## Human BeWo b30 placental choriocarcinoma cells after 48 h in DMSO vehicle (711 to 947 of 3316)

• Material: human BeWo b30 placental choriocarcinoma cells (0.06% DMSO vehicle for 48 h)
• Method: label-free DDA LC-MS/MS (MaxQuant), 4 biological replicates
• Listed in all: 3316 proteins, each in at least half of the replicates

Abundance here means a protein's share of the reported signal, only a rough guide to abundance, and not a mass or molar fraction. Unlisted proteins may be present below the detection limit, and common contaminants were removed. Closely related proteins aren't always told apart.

| Rank | Gene | Description | Share (ppm) | Found in |
| --- | --- | --- | --- | --- |
| 711 | CDK1 | Cyclin-dependent kinase 1 | 180 | 4/4 |
| 712 | RBM12 | RNA-binding protein 12 | 180 | 4/4 |
| 713 | VAMP3 | Vesicle-associated membrane protein 3 | 180 | 4/4 |
| 714 | NECTIN2 | Nectin-2 | 180 | 4/4 |
| 715 | ANXA8L1 | Annexin A8-like protein 1 | 180 | 4/4 |
| 716 | M6PR | Cation-dependent mannose-6-phosphate receptor | 180 | 4/4 |
| 717 | INF2 | Inverted formin-2 | 170 | 4/4 |
| 718 | GORASP2 | Golgi reassembly-stacking protein 2 | 170 | 4/4 |
| 719 | TMED10 | Transmembrane emp24 domain-containing protein 10 | 170 | 4/4 |
| 720 | ZYX | Zyxin | 170 | 4/4 |
| 721 | ZRANB2 | Zinc finger Ran-binding domain-containing protein 2 | 170 | 4/4 |
| 722 | CPSF6 | Cleavage and polyadenylation specificity factor subunit 6 | 170 | 4/4 |
| 723 | FAM50A | Protein FAM50A | 170 | 4/4 |
| 724 | RPE | Ribulose-phosphate 3-epimerase | 170 | 4/4 |
| 725 | WARS1 | Tryptophan--tRNA ligase, cytoplasmic | 170 | 4/4 |
| 726 | UBL4A | Ubiquitin-like protein 4A | 170 | 4/4 |
| 727 | NELFE | Negative elongation factor E | 170 | 4/4 |
| 728 | UTP14A | U3 small nucleolar RNA-associated protein 14 homolog A | 170 | 4/4 |
| 729 | RPL31 | Large ribosomal subunit protein eL31 | 170 | 4/4 |
| 730 | NDUFAB1 | Acyl carrier protein, mitochondrial | 170 | 4/4 |
| 731 | CLIC4 | Chloride intracellular channel protein 4 | 170 | 4/4 |
| 732 | THOC3 | THO complex subunit 3 | 170 | 4/4 |
| 733 | TOP2A | DNA topoisomerase 2-alpha | 170 | 4/4 |
| 734 | EIF3G | Eukaryotic translation initiation factor 3 subunit G | 170 | 4/4 |
| 735 | PACSIN2 | Protein kinase C and casein kinase substrate in neurons protein 2 | 170 | 4/4 |
| 736 | TXNDC17 | Thioredoxin domain-containing protein 17 | 170 | 4/4 |
| 737 | CHMP4A | Charged multivesicular body protein 4a | 170 | 4/4 |
| 738 | PGM1 | Phosphoglucomutase-1 | 170 | 4/4 |
| 739 | GOLGB1 | Golgin subfamily B member 1 | 170 | 4/4 |
| 740 | IRGQ | Immunity-related GTPase family Q protein | 170 | 4/4 |
| 741 | UGP2 | UTP--glucose-1-phosphate uridylyltransferase | 170 | 4/4 |
| 742 | KLC1 | Kinesin light chain 1 | 170 | 4/4 |
| 743 | PPP1R7 | Protein phosphatase 1 regulatory subunit 7 | 170 | 4/4 |
| 744 | MSI2 | RNA-binding protein Musashi homolog 2 | 170 | 4/4 |
| 745 | IPO5 | Importin-5 | 170 | 4/4 |
| 746 | ENY2 | Transcription and mRNA export factor ENY2 | 170 | 4/4 |
| 747 | PGRMC2 | Membrane-associated progesterone receptor component 2 | 170 | 4/4 |
| 748 | LSM3 | U6 snRNA-associated Sm-like protein LSm3 | 170 | 4/4 |
| 749 | API5 | Apoptosis inhibitor 5 | 170 | 4/4 |
| 750 | CLNS1A | Methylosome subunit pICln | 170 | 4/4 |
| 751 | ZC3H18 | Zinc finger CCCH domain-containing protein 18 | 160 | 4/4 |
| 752 | LPP | Lipoma-preferred partner | 160 | 4/4 |
| 753 | HINT2 | Adenosine 5'-monophosphoramidase HINT2 | 160 | 4/4 |
| 754 | BLVRB | Flavin reductase (NADPH) | 160 | 4/4 |
| 755 | SSRP1 | FACT complex subunit SSRP1 | 160 | 4/4 |
| 756 | LIN7C | Protein lin-7 homolog C | 160 | 4/4 |
| 757 | UQCRC1 | Cytochrome b-c1 complex subunit 1, mitochondrial | 160 | 4/4 |
| 758 | PIH1D1 | PIH1 domain-containing protein 1 | 160 | 4/4 |
| 759 | CAPZB | F-actin-capping protein subunit beta | 160 | 4/4 |
| 760 | NOP16 | Nucleolar protein 16 | 160 | 4/4 |
| 761 | SUMF2 | Inactive C-alpha-formylglycine-generating enzyme 2 | 160 | 4/4 |
| 762 | NAXE | NAD(P)H-hydrate epimerase | 160 | 4/4 |
| 763 | CEP85 | Centrosomal protein of 85 kDa | 160 | 4/4 |
| 764 | NDUFS3 | NADH dehydrogenase [ubiquinone] iron-sulfur protein 3, mitochondrial | 160 | 4/4 |
| 765 | DCP1A | mRNA-decapping enzyme 1A | 160 | 4/4 |
| 766 | NDUFS1 | NADH-ubiquinone oxidoreductase 75 kDa subunit, mitochondrial | 160 | 4/4 |
| 767 | ACTL6A | Actin-like protein 6A | 160 | 4/4 |
| 768 | MBD3 | Methyl-CpG-binding domain protein 3 | 160 | 4/4 |
| 769 | PLS1 | Plastin-1 | 160 | 4/4 |
| 770 | UQCRH | Cytochrome b-c1 complex subunit 6, mitochondrial | 160 | 4/4 |
| 771 | CWC27 | Spliceosome-associated protein CWC27 homolog | 160 | 4/4 |
| 772 | ARL3 | ADP-ribosylation factor-like protein 3 | 160 | 4/4 |
| 773 | RBM25 | RNA-binding protein 25 | 160 | 4/4 |
| 774 | EIF1AX | Eukaryotic translation initiation factor 1A, X-chromosomal | 160 | 4/4 |
| 775 | ZFR | Zinc finger RNA-binding protein | 160 | 4/4 |
| 776 | SCAF11 | Protein SCAF11 | 160 | 4/4 |
| 777 | CAPG | Macrophage-capping protein | 160 | 4/4 |
| 778 | PAICS | Bifunctional phosphoribosylaminoimidazole carboxylase/phosphoribosylaminoimidazole succinocarboxamide synthetase | 160 | 4/4 |
| 779 | TXN2 | Thioredoxin, mitochondrial | 160 | 4/4 |
| 780 | FARSB | Phenylalanine--tRNA ligase beta subunit | 160 | 4/4 |
| 781 | MRPS23 | Small ribosomal subunit protein mS23 | 160 | 4/4 |
| 782 | PACSIN3 | Protein kinase C and casein kinase substrate in neurons protein 3 | 160 | 4/4 |
| 783 | ZC3H11A | Zinc finger CCCH domain-containing protein 11A | 160 | 4/4 |
| 784 | HDDC2 | 5'-deoxynucleotidase HDDC2 | 160 | 4/4 |
| 785 | HYPK | Huntingtin-interacting protein K | 160 | 4/4 |
| 786 | POLR1G | DNA-directed RNA polymerase I subunit RPA34 | 160 | 4/4 |
| 787 | PRRC2A | Protein PRRC2A | 160 | 4/4 |
| 788 | RACK1 | Small ribosomal subunit protein RACK1 | 150 | 4/4 |
| 789 | EIF4E | Eukaryotic translation initiation factor 4E | 150 | 4/4 |
| 790 | ARFGAP2 | ADP-ribosylation factor GTPase-activating protein 2 | 150 | 4/4 |
| 791 | DDX21 | Nucleolar RNA helicase 2 | 150 | 4/4 |
| 792 | RPL11 | Large ribosomal subunit protein uL5 | 150 | 4/4 |
| 793 | PEA15 | Astrocytic phosphoprotein PEA-15 | 150 | 4/4 |
| 794 | UBE2K | Ubiquitin-conjugating enzyme E2 K | 150 | 4/4 |
| 795 | SPAG9 | C-Jun-amino-terminal kinase-interacting protein 4 | 150 | 4/4 |
| 796 | HLA-C | HLA class I histocompatibility antigen, C alpha chain | 150 | 4/4 |
| 797 | U2SURP | U2 snRNP-associated SURP motif-containing protein | 150 | 4/4 |
| 798 | NHP2 | H/ACA ribonucleoprotein complex subunit 2 | 150 | 4/4 |
| 799 | DNAJC2 | DnaJ homolog subfamily C member 2 | 150 | 4/4 |
| 800 | SMNDC1 | Survival of motor neuron-related-splicing factor 30 | 150 | 4/4 |
| 801 | MIX23 | Protein MIX23 | 150 | 4/4 |
| 802 | PPP1CC | Serine/threonine-protein phosphatase PP1-gamma catalytic subunit | 150 | 4/4 |
| 803 | PSMA3 | Proteasome subunit alpha type-3 | 150 | 4/4 |
| 804 | PRKRA | Interferon-inducible double-stranded RNA-dependent protein kinase activator A | 150 | 4/4 |
| 805 | DST | Dystonin | 150 | 4/4 |
| 806 | MRRF | Ribosome-recycling factor, mitochondrial | 150 | 4/4 |
| 807 | NUP214 | Nuclear pore complex protein Nup214 | 150 | 4/4 |
| 808 | NACA | Nascent polypeptide-associated complex subunit alpha, muscle-specific form | 150 | 4/4 |
| 809 | PPP1R14B | Protein phosphatase 1 regulatory subunit 14B | 150 | 4/4 |
| 810 | EIF4G2 | Eukaryotic translation initiation factor 4 gamma 2 | 150 | 4/4 |
| 811 | UBAP2 | Ubiquitin-associated protein 2 | 150 | 4/4 |
| 812 | CISD2 | CDGSH iron-sulfur domain-containing protein 2 | 150 | 4/4 |
| 813 | LAD1 | Ladinin-1 | 150 | 4/4 |
| 814 | FKBP4 | Peptidyl-prolyl cis-trans isomerase FKBP4 | 150 | 4/4 |
| 815 | SHMT2 | Serine hydroxymethyltransferase, mitochondrial | 150 | 4/4 |
| 816 | ATXN10 | Ataxin-10 | 150 | 4/4 |
| 817 | CHP1 | Calcineurin B homologous protein 1 | 150 | 4/4 |
| 818 | QKI | KH domain-containing RNA-binding protein QKI | 150 | 4/4 |
| 819 | RRS1 | Ribosome biogenesis regulatory protein homolog | 150 | 4/4 |
| 820 | TRA2B | Transformer-2 protein homolog beta | 150 | 4/4 |
| 821 | DFFA | DNA fragmentation factor subunit alpha | 150 | 4/4 |
| 822 | EHD1 | EH domain-containing protein 1 | 150 | 4/4 |
| 823 | LRRC47 | Leucine-rich repeat-containing protein 47 | 150 | 4/4 |
| 824 | SNRPA1 | U2 small nuclear ribonucleoprotein A' | 150 | 4/4 |
| 825 | MAT2B | Methionine adenosyltransferase 2 subunit beta | 150 | 4/4 |
| 826 | HMMR | Hyaluronan mediated motility receptor | 150 | 4/4 |
| 827 | CCT4 | T-complex protein 1 subunit delta | 150 | 4/4 |
| 828 | FTH1 | Ferritin heavy chain | 150 | 4/4 |
| 829 | ANLN | Anillin | 150 | 4/4 |
| 830 | IRF2BPL | Probable E3 ubiquitin-protein ligase IRF2BPL | 140 | 4/4 |
| 831 | TCEA1 | Transcription elongation factor A protein 1 | 140 | 4/4 |
| 832 | CSTB | Cystatin-B | 140 | 4/4 |
| 833 | RPAP3 | RNA polymerase II-associated protein 3 | 140 | 4/4 |
| 834 | RPA2 | Replication protein A 32 kDa subunit | 140 | 4/4 |
| 835 | DYNLRB1 | Dynein light chain roadblock-type 1 | 140 | 4/4 |
| 836 | NUP62 | Nuclear pore glycoprotein p62 | 140 | 4/4 |
| 837 | YTHDF2 | YTH domain-containing family protein 2 | 140 | 4/4 |
| 838 | NUDT21 | Cleavage and polyadenylation specificity factor subunit 5 | 140 | 4/4 |
| 839 | BUB3 | Mitotic checkpoint protein BUB3 | 140 | 4/4 |
| 840 | TUBA1C | Tubulin alpha-1C chain | 140 | 4/4 |
| 841 | CA2 |  | 140 | 4/4 |
| 842 | STX7 | Syntaxin-7 | 140 | 4/4 |
| 843 | PPT1 | Palmitoyl-protein thioesterase 1 | 140 | 4/4 |
| 844 | TP53BP1 | TP53-binding protein 1 | 140 | 4/4 |
| 845 | CLIC3 | Chloride intracellular channel protein 3 | 140 | 4/4 |
| 846 | GOLGA4 | Golgin subfamily A member 4 | 140 | 4/4 |
| 847 | SF3B5 | Splicing factor 3B subunit 5 | 140 | 4/4 |
| 848 | PSMA6 | Proteasome subunit alpha type-6 | 140 | 4/4 |
| 849 | H3C15 | Histone H3.2 | 140 | 4/4 |
| 850 | KGD4 | Alpha-ketoglutarate dehydrogenase component 4 | 140 | 4/4 |
| 851 | UBE2M | NEDD8-conjugating enzyme Ubc12 | 140 | 4/4 |
| 852 | MTHFD2 | Bifunctional methylenetetrahydrofolate dehydrogenase/cyclohydrolase, mitochondrial | 140 | 4/4 |
| 853 | NANS | N-acetylneuraminate-9-phosphate synthase | 140 | 4/4 |
| 854 | PIN1 | Peptidyl-prolyl cis-trans isomerase NIMA-interacting 1 | 140 | 4/4 |
| 855 | BCCIP | BRCA2 and CDKN1A-interacting protein | 140 | 4/4 |
| 856 | SOD2 | Superoxide dismutase [Mn], mitochondrial | 140 | 4/4 |
| 857 | SDF2L1 | Stromal cell-derived factor 2-like protein 1 | 140 | 4/4 |
| 858 | CAT |  | 140 | 4/4 |
| 859 | TIGAR | Fructose-2,6-bisphosphatase TIGAR | 140 | 4/4 |
| 860 | CSNK2B | Casein kinase II subunit beta | 140 | 4/4 |
| 861 | COX6B1 | Cytochrome c oxidase subunit 6B1 | 140 | 4/4 |
| 862 | CASP8 | Caspase-8 | 140 | 4/4 |
| 863 | CIAO2B | Cytosolic iron-sulfur assembly component 2B | 140 | 4/4 |
| 864 | RTN4 | Reticulon-4 | 140 | 4/4 |
| 865 | NAPG | Gamma-soluble NSF attachment protein | 140 | 4/4 |
| 866 | UFC1 | Ubiquitin-fold modifier-conjugating enzyme 1 | 140 | 4/4 |
| 867 | GCC2 | GRIP and coiled-coil domain-containing protein 2 | 140 | 4/4 |
| 868 | MPST | 3-mercaptopyruvate sulfurtransferase | 140 | 4/4 |
| 869 | RAI14 | Ankycorbin | 140 | 4/4 |
| 870 | PPP1R13L | RelA-associated inhibitor | 140 | 4/4 |
| 871 | TES | Testin | 140 | 4/4 |
| 872 | RCC1 | Regulator of chromosome condensation | 140 | 4/4 |
| 873 | B2M |  | 140 | 4/4 |
| 874 | RBM17 | Splicing factor 45 | 140 | 4/4 |
| 875 | LAMP1 | Lysosome-associated membrane glycoprotein 1 | 140 | 4/4 |
| 876 | PKP3 | Plakophilin-3 | 140 | 4/4 |
| 877 | G3BP2 | Ras GTPase-activating protein-binding protein 2 | 140 | 4/4 |
| 878 | HSBP1 | Heat shock factor-binding protein 1 | 140 | 4/4 |
| 879 | SF3A2 | Splicing factor 3A subunit 2 | 140 | 4/4 |
| 880 | ATP6V1F | V-type proton ATPase subunit F | 140 | 4/4 |
| 881 | PARVA | Alpha-parvin | 140 | 4/4 |
| 882 | AK6 | Adenylate kinase isoenzyme 6 | 140 | 4/4 |
| 883 | CIRBP | Cold-inducible RNA-binding protein | 140 | 4/4 |
| 884 | GOLGA3 | Golgin subfamily A member 3 | 140 | 4/4 |
| 885 | NCAPH | Condensin complex subunit 2 | 140 | 4/4 |
| 886 | COPS2 | COP9 signalosome complex subunit 2 | 140 | 4/4 |
| 887 | XRN2 | 5'-3' exoribonuclease 2 | 140 | 4/4 |
| 888 | PDCD6 | Programmed cell death protein 6 | 130 | 4/4 |
| 889 | PABPC4 | Polyadenylate-binding protein 4 | 130 | 4/4 |
| 890 | PTPN12 | Tyrosine-protein phosphatase non-receptor type 12 | 130 | 3/4 |
| 891 | PSMC5 | 26S proteasome regulatory subunit 8 | 130 | 4/4 |
| 892 | PDLIM7 | PDZ and LIM domain protein 7 | 130 | 4/4 |
| 893 | GANAB | Neutral alpha-glucosidase AB | 130 | 4/4 |
| 894 | BRD4 | Bromodomain-containing protein 4 | 130 | 4/4 |
| 895 | TCP1 | T-complex protein 1 subunit alpha | 130 | 4/4 |
| 896 | SNX12 | Sorting nexin-12 | 130 | 4/4 |
| 897 | AIF1L | Allograft inflammatory factor 1-like | 130 | 4/4 |
| 898 | UBE2G2 | Ubiquitin-conjugating enzyme E2 G2 | 130 | 4/4 |
| 899 | DYNC1I2 | Cytoplasmic dynein 1 intermediate chain 2 | 130 | 4/4 |
| 900 | LUC7L3 | Luc7-like protein 3 | 130 | 4/4 |
| 901 | RBM27 | RNA-binding protein 27 | 130 | 4/4 |
| 902 | EPCAM | Epithelial cell adhesion molecule | 130 | 4/4 |
| 903 | PSMB7 | Proteasome subunit beta type-7 | 130 | 4/4 |
| 904 | PAF1 | RNA polymerase II-associated factor 1 homolog | 130 | 4/4 |
| 905 | EIF3K | Eukaryotic translation initiation factor 3 subunit K | 130 | 4/4 |
| 906 | ITGAV | Integrin alpha-V | 130 | 4/4 |
| 907 | FBN2 | Fibrillin-2 | 130 | 4/4 |
| 908 | LAMTOR1 | Ragulator complex protein LAMTOR1 | 130 | 4/4 |
| 909 | RPL29 | Large ribosomal subunit protein eL29 | 130 | 4/4 |
| 910 | CWC15 | Spliceosome-associated protein CWC15 homolog | 130 | 4/4 |
| 911 | SERPINH1 | Serpin H1 | 130 | 4/4 |
| 912 | GTF2F1 | General transcription factor IIF subunit 1 | 130 | 4/4 |
| 913 | CPOX | Oxygen-dependent coproporphyrinogen-III oxidase, mitochondrial | 130 | 4/4 |
| 914 | UCHL5 | Ubiquitin carboxyl-terminal hydrolase isozyme L5 | 130 | 4/4 |
| 915 | PRSS8 | Prostasin | 130 | 4/4 |
| 916 | EDC4 | Enhancer of mRNA-decapping protein 4 | 130 | 4/4 |
| 917 | RCOR1 | REST corepressor 1 | 130 | 4/4 |
| 918 | FAM3C | Protein FAM3C | 130 | 4/4 |
| 919 | PSME2 | Proteasome activator complex subunit 2 | 130 | 4/4 |
| 920 | RPL5 | Large ribosomal subunit protein uL18 | 130 | 4/4 |
| 921 | PSMD9 | 26S proteasome non-ATPase regulatory subunit 9 | 130 | 4/4 |
| 922 | COPS8 | COP9 signalosome complex subunit 8 | 130 | 4/4 |
| 923 | MFAP1 | Microfibrillar-associated protein 1 | 130 | 4/4 |
| 924 | CDK5RAP3 | CDK5 regulatory subunit-associated protein 3 | 130 | 4/4 |
| 925 | BCAT1 | Branched-chain-amino-acid aminotransferase, cytosolic | 130 | 4/4 |
| 926 | TRIP10 | Cdc42-interacting protein 4 | 130 | 4/4 |
| 927 | SKIC8 | Superkiller complex protein 8 | 130 | 4/4 |
| 928 | STX6 | Syntaxin-6 | 130 | 4/4 |
| 929 | CCDC6 | Coiled-coil domain-containing protein 6 | 130 | 4/4 |
| 930 | STAT1 | Signal transducer and activator of transcription 1-alpha/beta | 130 | 4/4 |
| 931 | SUCLG2 | Succinate--CoA ligase [GDP-forming] subunit beta, mitochondrial | 120 | 4/4 |
| 932 | SSR1 | Translocon-associated protein subunit alpha | 120 | 4/4 |
| 933 | SRP54 | Signal recognition particle subunit SRP54 | 120 | 4/4 |
| 934 | TOP1 | DNA topoisomerase 1 | 120 | 4/4 |
| 935 | EPRS1 | Bifunctional glutamate/proline--tRNA ligase | 120 | 4/4 |
| 936 | COTL1 | Coactosin-like protein | 120 | 4/4 |
| 937 | CD2BP2 | CD2 antigen cytoplasmic tail-binding protein 2 | 120 | 4/4 |
| 938 | EPS8L2 | Epidermal growth factor receptor kinase substrate 8-like protein 2 | 120 | 4/4 |
| 939 | PPID | Peptidyl-prolyl cis-trans isomerase D | 120 | 4/4 |
| 940 | TOR1AIP2 | Torsin-1A-interacting protein 2 | 120 | 4/4 |
| 941 | PFDN5 | Prefoldin subunit 5 | 120 | 4/4 |
| 942 | HIBADH | 3-hydroxyisobutyrate dehydrogenase, mitochondrial | 120 | 4/4 |
| 943 | P4HA2 | Prolyl 4-hydroxylase subunit alpha-2 | 120 | 4/4 |
| 944 | EIF3I | Eukaryotic translation initiation factor 3 subunit I | 120 | 4/4 |
| 945 | RIF1 | Telomere-associated protein RIF1 | 120 | 4/4 |
| 946 | PNISR | Arginine/serine-rich protein PNISR | 120 | 4/4 |
| 947 | U2AF1 | Splicing factor U2AF 35 kDa subunit | 120 | 4/4 |